# Protein content of human A2058 melanoma cells carrying a 1q trisomy (1 to 264 of 7933)

A2058 is an amelanotic human melanoma cell line. The parental line carries three copies of the long arm of chromosome 1 (1q), a gain that is common across many cancers. Whole-cell lysates of the parental cells were digested and analysed by label-free data-independent acquisition mass spectrometry.

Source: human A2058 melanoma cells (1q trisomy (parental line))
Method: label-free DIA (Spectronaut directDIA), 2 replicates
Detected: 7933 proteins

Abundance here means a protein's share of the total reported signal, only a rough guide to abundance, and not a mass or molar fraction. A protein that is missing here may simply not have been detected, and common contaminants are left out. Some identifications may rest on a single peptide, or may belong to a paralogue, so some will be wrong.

| rank | gene | name | abundance (%) |
| --- | --- | --- | --- |
| 1 | ACTB | Actin, cytoplasmic 1 | 2.1 |
| 2 | EEF1A1 | Elongation factor 1-alpha 1 | 1.3 |
| 3 | H2AC11/H2AC7/H2AC12/… | Histone H2A type 1 | 1.1 |
| 4 | HSP90AB1 | Heat shock protein HSP 90-beta | 0.83 |
| 5 | SND1 | Staphylococcal nuclease domain-containing protein 1 | 0.73 |
| 6 | TUBB4B | Tubulin beta-4B chain | 0.65 |
| 7 | GAPDH | Glyceraldehyde-3-phosphate dehydrogenase | 0.63 |
| 8 | PFN1 | Profilin-1 | 0.62 |
| 9 | TUBA1A | Tubulin alpha-1A chain | 0.61 |
| 10 | LDHA | L-lactate dehydrogenase A chain | 0.56 |
| 11 | PPIA | Peptidyl-prolyl cis-trans isomerase A | 0.56 |
| 12 | ENO1 | Alpha-enolase | 0.5 |
| 13 | HSPA8 | Heat shock cognate 71 kDa protein | 0.5 |
| 14 | PKM | Pyruvate kinase PKM | 0.48 |
| 15 | TUBB | Tubulin beta chain | 0.42 |
| 16 | RPS27A | Ubiquitin-ribosomal protein eS31 fusion protein | 0.41 |
| 17 | HSPA1A/HSPA1B | Heat shock 70 kDa protein 1A | 0.41 |
| 18 | H4C1 | Histone H4 | 0.39 |
| 19 | HNRNPA2B1 | Heterogeneous nuclear ribonucleoproteins A2/B1 | 0.38 |
| 20 | HNRNPC | Heterogeneous nuclear ribonucleoproteins C1/C2 | 0.37 |
| 21 | LDHB | L-lactate dehydrogenase B chain | 0.35 |
| 22 | H2BC18/H2BC9 | Histone H2B type 2-F | 0.34 |
| 23 | NME2 | Nucleoside diphosphate kinase B | 0.32 |
| 24 | YWHAB | 14-3-3 protein beta/alpha | 0.32 |
| 25 | HSPD1 | 60 kDa heat shock protein, mitochondrial | 0.3 |
| 26 | EIF4A1 | Eukaryotic initiation factor 4A-I | 0.3 |
| 27 | H3C15 | Histone H3.2 | 0.3 |
| 28 | HSPE1 | 10 kDa heat shock protein, mitochondrial | 0.3 |
| 29 | CFL1 | Cofilin-1 | 0.3 |
| 30 | EEF2 | Elongation factor 2 | 0.3 |
| 31 | HNRNPK | Heterogeneous nuclear ribonucleoprotein K | 0.29 |
| 32 | YWHAZ | 14-3-3 protein zeta/delta | 0.28 |
| 33 | ACTN1 | Alpha-actinin-1 | 0.26 |
| 34 | PGK1 | Phosphoglycerate kinase 1 | 0.26 |
| 35 | HSP90AA1 | Heat shock protein HSP 90-alpha | 0.25 |
| 36 | RPS25 | Small ribosomal subunit protein eS25 | 0.25 |
| 37 | H1-2 | Histone H1.2 | 0.25 |
| 38 | MIF | Macrophage migration inhibitory factor | 0.25 |
| 39 | TPI1 | Triosephosphate isomerase | 0.24 |
| 40 | PRDX6 | Peroxiredoxin-6 | 0.24 |
| 41 | ALDOA | Fructose-bisphosphate aldolase A | 0.24 |
| 42 | RPL18 | Large ribosomal subunit protein eL18 | 0.23 |
| 43 | NPM1 | Nucleophosmin | 0.22 |
| 44 | RPLP1 | Large ribosomal subunit protein P1 | 0.22 |
| 45 | HNRNPU | Heterogeneous nuclear ribonucleoprotein U | 0.22 |
| 46 | ATP5F1A | ATP synthase F(1) complex subunit alpha, mitochondrial | 0.21 |
| 47 | RPL6 | Large ribosomal subunit protein eL6 | 0.21 |
| 48 | SLC25A5 | ADP/ATP translocase 2 | 0.21 |
| 49 | LGALS1 | Galectin-1 | 0.21 |
| 50 | VIM | Vimentin | 0.21 |
| 51 | EIF5A | Eukaryotic translation initiation factor 5A-1 | 0.2 |
| 52 | ATP5F1B | ATP synthase F(1) complex subunit beta, mitochondrial | 0.19 |
| 53 | ANXA2 | Annexin A2 | 0.19 |
| 54 | ACTA2 | Actin, aortic smooth muscle | 0.19 |
| 55 | RDX | Radixin | 0.19 |
| 56 | RPS13 | Small ribosomal subunit protein uS15 | 0.19 |
| 57 | RPS6 | Small ribosomal subunit protein eS6 | 0.19 |
| 58 | CLTC | Clathrin heavy chain 1 | 0.18 |
| 59 | RPL8 | Large ribosomal subunit protein uL2 | 0.18 |
| 60 | RAN | GTP-binding nuclear protein Ran | 0.18 |
| 61 | RPLP2 | Large ribosomal subunit protein P2 | 0.17 |
| 62 | RPL4 | Large ribosomal subunit protein uL4 | 0.17 |
| 63 | PCBP2 | Poly(rC)-binding protein 2 | 0.17 |
| 64 | RPS4X | Small ribosomal subunit protein eS4, X isoform | 0.17 |
| 65 | HSPA9 | Stress-70 protein, mitochondrial | 0.17 |
| 66 | RPL27A | Large ribosomal subunit protein uL15 | 0.17 |
| 67 | RPS10 | Small ribosomal subunit protein eS10 | 0.17 |
| 68 | GSTO1 | Glutathione S-transferase omega-1 | 0.16 |
| 69 | CCT3 | T-complex protein 1 subunit gamma | 0.16 |
| 70 | RPL13 | Large ribosomal subunit protein eL13 | 0.16 |
| 71 | RPL7 | Large ribosomal subunit protein uL30 | 0.16 |
| 72 | EFTUD2 | 116 kDa U5 small nuclear ribonucleoprotein component | 0.15 |
| 73 | NCL | Nucleolin | 0.15 |
| 74 | NAMPT | Nicotinamide phosphoribosyltransferase | 0.15 |
| 75 | RPS16 | Small ribosomal subunit protein uS9 | 0.15 |
| 76 | HNRNPA1 | Heterogeneous nuclear ribonucleoprotein A1 | 0.15 |
| 77 | LMNA | Prelamin-A/C | 0.15 |
| 78 | PDIA3 | Protein disulfide-isomerase A3 | 0.15 |
| 79 | PPIB | Peptidyl-prolyl cis-trans isomerase B | 0.15 |
| 80 | WARS1 | Tryptophan--tRNA ligase, cytoplasmic | 0.15 |
| 81 | RPSA | Small ribosomal subunit protein uS2 | 0.15 |
| 82 | EEF1D | Elongation factor 1-delta | 0.15 |
| 83 | PRDX1 | Peroxiredoxin-1 | 0.15 |
| 84 | RPS7 | Small ribosomal subunit protein eS7 | 0.14 |
| 85 | RPL19 | Large ribosomal subunit protein eL19 | 0.14 |
| 86 | ATP1A1 | Sodium/potassium-transporting ATPase subunit alpha-1 | 0.14 |
| 87 | RPS3 | Small ribosomal subunit protein uS3 | 0.14 |
| 88 | YWHAE | 14-3-3 protein epsilon | 0.14 |
| 89 | EEF1G | Elongation factor 1-gamma | 0.14 |
| 90 | TUBB2A | Tubulin beta-2A chain | 0.14 |
| 91 | C1QBP | Complement component 1 Q subcomponent-binding protein, mitochondrial | 0.14 |
| 92 | RPL30 | Large ribosomal subunit protein eL30 | 0.14 |
| 93 | TPM4 | Tropomyosin alpha-4 chain | 0.14 |
| 94 | RPS8 | Small ribosomal subunit protein eS8 | 0.14 |
| 95 | TUBA4A | Tubulin alpha-4A chain | 0.14 |
| 96 | SERPINH1 | Serpin H1 | 0.13 |
| 97 | RPS2 | Small ribosomal subunit protein uS5 | 0.13 |
| 98 | ACTG1 | Actin, cytoplasmic 2 | 0.13 |
| 99 | RPL7A | Large ribosomal subunit protein eL8 | 0.13 |
| 100 | SRSF1 | Serine/arginine-rich splicing factor 1 | 0.13 |
| 101 | KPNB1 | Importin subunit beta-1 | 0.13 |
| 102 | RPS9 | Small ribosomal subunit protein uS4 | 0.13 |
| 103 | RPS18 | Small ribosomal subunit protein uS13 | 0.13 |
| 104 | RPS3A | Small ribosomal subunit protein eS1 | 0.13 |
| 105 | HSP90B1 | Endoplasmin | 0.13 |
| 106 | RPS12 | Small ribosomal subunit protein eS12 | 0.13 |
| 107 | RPS14 | Small ribosomal subunit protein uS11 | 0.13 |
| 108 | RPL27 | Large ribosomal subunit protein eL27 | 0.13 |
| 109 | HNRNPM | Heterogeneous nuclear ribonucleoprotein M | 0.13 |
| 110 | TKT | Transketolase | 0.13 |
| 111 | TXN | Thioredoxin | 0.13 |
| 112 | RPS20 | Small ribosomal subunit protein uS10 | 0.13 |
| 113 | RPL12 | Large ribosomal subunit protein uL11 | 0.12 |
| 114 | DDX39B | Spliceosome RNA helicase DDX39B | 0.12 |
| 115 | HSP90AB2P | Putative heat shock protein HSP 90-beta 2 | 0.12 |
| 116 | DHX9 | ATP-dependent RNA helicase A | 0.12 |
| 117 | EEF1B2 | Elongation factor 1-beta | 0.12 |
| 118 | ARF3 | ADP-ribosylation factor 3 | 0.12 |
| 119 | RACK1 | Small ribosomal subunit protein RACK1 | 0.12 |
| 120 | PRDX2 | Peroxiredoxin-2 | 0.12 |
| 121 | VAT1 | Synaptic vesicle membrane protein VAT-1 homolog | 0.12 |
| 122 | GSTP1 | Glutathione S-transferase P | 0.12 |
| 123 | NGEF | Ephexin-1 | 0.12 |
| 124 | HNRNPD | Heterogeneous nuclear ribonucleoprotein D0 | 0.12 |
| 125 | RPS15A | Small ribosomal subunit protein uS8 | 0.12 |
| 126 | MDH2 | Malate dehydrogenase, mitochondrial | 0.12 |
| 127 | PYGB | Glycogen phosphorylase, brain form | 0.11 |
| 128 | HAS1 | Hyaluronan synthase 1 | 0.11 |
| 129 | CCT2 | T-complex protein 1 subunit beta | 0.11 |
| 130 | MT-CO2 | Cytochrome c oxidase subunit 2 | 0.11 |
| 131 | RPL29 | Large ribosomal subunit protein eL29 | 0.11 |
| 132 | TACC3 | Transforming acidic coiled-coil-containing protein 3 | 0.11 |
| 133 | RPL15 | Large ribosomal subunit protein eL15 | 0.11 |
| 134 | PGAM1 | Phosphoglycerate mutase 1 | 0.11 |
| 135 | SLC7A11 | Cystine/glutamate transporter | 0.11 |
| 136 | RPL22 | Large ribosomal subunit protein eL22 | 0.11 |
| 137 | RTN4 | Reticulon-4 | 0.11 |
| 138 | SFPQ | Splicing factor, proline- and glutamine-rich | 0.11 |
| 139 | RPL10A | Large ribosomal subunit protein uL1 | 0.11 |
| 140 | SLC25A3 | Solute carrier family 25 member 3 | 0.11 |
| 141 | CALR | Calreticulin | 0.11 |
| 142 | PRKDC | DNA-dependent protein kinase catalytic subunit | 0.11 |
| 143 | HNRNPH1 | Heterogeneous nuclear ribonucleoprotein H | 0.11 |
| 144 | LAMP2 | Lysosome-associated membrane glycoprotein 2 | 0.11 |
| 145 | CCT7 | T-complex protein 1 subunit eta | 0.11 |
| 146 | H1-5 | Histone H1.5 | 0.11 |
| 147 | RPL13A | Large ribosomal subunit protein uL13 | 0.11 |
| 148 | FABP5 | Fatty acid-binding protein 5 | 0.1 |
| 149 | PABPC1 | Polyadenylate-binding protein 1 | 0.1 |
| 150 | PTGES3 | Prostaglandin E synthase 3 | 0.1 |
| 151 | CYP27A1 | Sterol 26-hydroxylase, mitochondrial | 0.1 |
| 152 | SRSF3 | Serine/arginine-rich splicing factor 3 | 0.1 |
| 153 | FAU | Ubiquitin-like FUBI-ribosomal protein eS30 fusion protein | 0.1 |
| 154 | RPL28 | Large ribosomal subunit protein eL28 | 0.1 |
| 155 | RPL35 | Large ribosomal subunit protein uL29 | 0.1 |
| 156 | RPS19 | Small ribosomal subunit protein eS19 | 0.1 |
| 157 | SLC3A2 | Amino acid transporter heavy chain SLC3A2 | 0.1 |
| 158 | TRIM28 | Transcription intermediary factor 1-beta | 0.1 |
| 159 | CCT5 | T-complex protein 1 subunit epsilon | 0.1 |
| 160 | FLNA | Filamin-A | 0.1 |
| 161 | TRAK1 | Trafficking kinesin-binding protein 1 | 0.1 |
| 162 | RPL14 | Large ribosomal subunit protein eL14 | 0.1 |
| 163 | RPL17 | Large ribosomal subunit protein uL22 | 0.1 |
| 164 | THAP4 | Peroxynitrite isomerase THAP4 | 0.1 |
| 165 | RPLP0 | Large ribosomal subunit protein uL10 | 0.1 |
| 166 | PCBP1 | Poly(rC)-binding protein 1 | 0.1 |
| 167 | CALU | Calumenin | 0.099 |
| 168 | SHMT2 | Serine hydroxymethyltransferase, mitochondrial | 0.099 |
| 169 | RPL31 | Large ribosomal subunit protein eL31 | 0.098 |
| 170 | RPL11 | Large ribosomal subunit protein uL5 | 0.097 |
| 171 | RPL3 | Large ribosomal subunit protein uL3 | 0.097 |
| 172 | CLIC1 | Chloride intracellular channel protein 1 | 0.097 |
| 173 | TXNDC5 | Thioredoxin domain-containing protein 5 | 0.097 |
| 174 | MDH1 | Malate dehydrogenase, cytoplasmic | 0.097 |
| 175 | SYNCRIP | Heterogeneous nuclear ribonucleoprotein Q | 0.096 |
| 176 | HSPA5 | Endoplasmic reticulum chaperone BiP | 0.096 |
| 177 | SUGP2 | SURP and G-patch domain-containing protein 2 | 0.094 |
| 178 | ACLY | ATP-citrate synthase | 0.094 |
| 179 | PDIA6 | Protein disulfide-isomerase A6 | 0.094 |
| 180 | NAP1L1 | Nucleosome assembly protein 1-like 1 | 0.092 |
| 181 | ACTN4 | Alpha-actinin-4 | 0.091 |
| 182 | RPL23 | Large ribosomal subunit protein uL14 | 0.091 |
| 183 | COTL1 | Coactosin-like protein | 0.091 |
| 184 | S100A11 | Protein S100-A11 | 0.09 |
| 185 | MYH10 | Myosin-10 | 0.089 |
| 186 | MOXD1 | DBH-like monooxygenase protein 1 | 0.088 |
| 187 | RPS5 | Small ribosomal subunit protein uS7 | 0.088 |
| 188 | RPL35A | Large ribosomal subunit protein eL33 | 0.088 |
| 189 | RPL10 | Large ribosomal subunit protein uL16 | 0.088 |
| 190 | HSPH1 | Heat shock protein 105 kDa | 0.088 |
| 191 | HSPA4 | Heat shock 70 kDa protein 4 | 0.087 |
| 192 | VDAC1 | Non-selective voltage-gated ion channel VDAC1 | 0.087 |
| 193 | ALDOC | Fructose-bisphosphate aldolase C | 0.087 |
| 194 | CCT8 | T-complex protein 1 subunit theta | 0.086 |
| 195 | CCT6A | T-complex protein 1 subunit zeta | 0.084 |
| 196 | TCP1 | T-complex protein 1 subunit alpha | 0.084 |
| 197 | SRSF2 | Serine/arginine-rich splicing factor 2 | 0.084 |
| 198 | MYL6B | Myosin light chain 6B | 0.083 |
| 199 | ARF4 | ADP-ribosylation factor 4 | 0.083 |
| 200 | SERBP1 | SERPINE1 mRNA-binding protein 1 | 0.083 |
| 201 | GOT2 | Aspartate aminotransferase, mitochondrial | 0.083 |
| 202 | RPL18A | Large ribosomal subunit protein eL20 | 0.083 |
| 203 | MATR3 | Matrin-3 | 0.082 |
| 204 | RPL34 | Large ribosomal subunit protein eL34 | 0.082 |
| 205 | RAB22A | Ras-related protein Rab-22A | 0.082 |
| 206 | MSN | Moesin | 0.082 |
| 207 | GPI | Glucose-6-phosphate isomerase | 0.082 |
| 208 | DNAH14 | Dynein axonemal heavy chain 14 | 0.082 |
| 209 | NES | Nestin | 0.082 |
| 210 | FUBP1 | Far upstream element-binding protein 1 | 0.081 |
| 211 | ARPC4 | Actin-related protein 2/3 complex subunit 4 | 0.081 |
| 212 | RPS11 | Small ribosomal subunit protein uS17 | 0.081 |
| 213 | CANX | Calnexin | 0.081 |
| 214 | CALM1/CALM2/CALM3 | Calmodulin-1 | 0.08 |
| 215 | PHB2 | Prohibitin-2 | 0.08 |
| 216 | PHB1 | Prohibitin 1 | 0.08 |
| 217 | POLA1 | DNA polymerase alpha catalytic subunit | 0.08 |
| 218 | NME1 | Nucleoside diphosphate kinase A | 0.079 |
| 219 | ACOT7 | Cytosolic acyl coenzyme A thioester hydrolase | 0.079 |
| 220 | TARS1 | Threonine--tRNA ligase 1, cytoplasmic | 0.079 |
| 221 | UBE2N | Ubiquitin-conjugating enzyme E2 N | 0.079 |
| 222 | PARK7 | Parkinson disease protein 7 | 0.079 |
| 223 | BUB1 | Mitotic checkpoint serine/threonine-protein kinase BUB1 | 0.078 |
| 224 | ANXA5 | Annexin A5 | 0.078 |
| 225 | EIF4B | Eukaryotic translation initiation factor 4B | 0.078 |
| 226 | H2BC11/H2BC3/H2BC21 | Histone H2B type 1-J | 0.078 |
| 227 | IPO5 | Importin-5 | 0.077 |
| 228 | AHCY | Adenosylhomocysteinase | 0.077 |
| 229 | MARS1 | Methionine--tRNA ligase, cytoplasmic | 0.077 |
| 230 | RPL36 | Large ribosomal subunit protein eL36 | 0.077 |
| 231 | VCP | Transitional endoplasmic reticulum ATPase | 0.076 |
| 232 | CCT4 | T-complex protein 1 subunit delta | 0.076 |
| 233 | COX5A | Cytochrome c oxidase subunit 5A, mitochondrial | 0.075 |
| 234 | PGM2 | Phosphopentomutase | 0.075 |
| 235 | ATP6V1B2 | V-type proton ATPase subunit B, brain isoform | 0.075 |
| 236 | EIF4G1 | Eukaryotic translation initiation factor 4 gamma 1 | 0.075 |
| 237 | CNP | 2',3'-cyclic-nucleotide 3'-phosphodiesterase | 0.075 |
| 238 | STMN1 | Stathmin | 0.075 |
| 239 | ST13 | Hsc70-interacting protein | 0.075 |
| 240 | NNT | NAD(P) transhydrogenase, mitochondrial | 0.074 |
| 241 | XRCC5 | X-ray repair cross-complementing protein 5 | 0.074 |
| 242 | ILF2 | Interleukin enhancer-binding factor 2 | 0.074 |
| 243 | AHSA1 | Activator of 90 kDa heat shock protein ATPase homolog 1 | 0.074 |
| 244 | XRCC6 | X-ray repair cross-complementing protein 6 | 0.073 |
| 245 | G3BP1 | Ras GTPase-activating protein-binding protein 1 | 0.073 |
| 246 | DDX5 | Probable ATP-dependent RNA helicase DDX5 | 0.073 |
| 247 | S100A6 | Protein S100-A6 | 0.073 |
| 248 | NONO | Non-POU domain-containing octamer-binding protein | 0.073 |
| 249 | PLS3 | Plastin-3 | 0.073 |
| 250 | RPS21 | Small ribosomal subunit protein eS21 | 0.072 |
| 251 | SET | Protein SET | 0.072 |
| 252 | PA2G4 | Proliferation-associated protein 2G4 | 0.072 |
| 253 | RPL24 | Large ribosomal subunit protein eL24 | 0.072 |
| 254 | GDI2 | Rab GDP dissociation inhibitor beta | 0.071 |
| 255 | LRPPRC | Leucine-rich PPR motif-containing protein, mitochondrial | 0.071 |
| 256 | GART | Trifunctional purine biosynthetic protein adenosine-3 | 0.07 |
| 257 | CDK2 | Cyclin-dependent kinase 2 | 0.07 |
| 258 | HADHB | Trifunctional enzyme subunit beta, mitochondrial | 0.07 |
| 259 | RPS26 | Small ribosomal subunit protein eS26 | 0.069 |
| 260 | GLYR1 | Cytokine-like nuclear factor N-PAC | 0.069 |
| 261 | PRMT1 | Protein arginine N-methyltransferase 1 | 0.068 |
| 262 | MACROH2A1 | Core histone macro-H2A.1 | 0.068 |
| 263 | TUFM | Elongation factor Tu, mitochondrial | 0.067 |
| 264 | RPL9 | Large ribosomal subunit protein uL6 | 0.067 |

Cytoskeletal actin and tubulins, translation elongation factors, chaperones such as HSP90 and glycolytic enzymes (GAPDH, LDHA, enolase, pyruvate kinase) make up most of the top ranks, as expected for proliferating cultured cells. Galectin-1 and macrophage migration inhibitory factor also rank highly.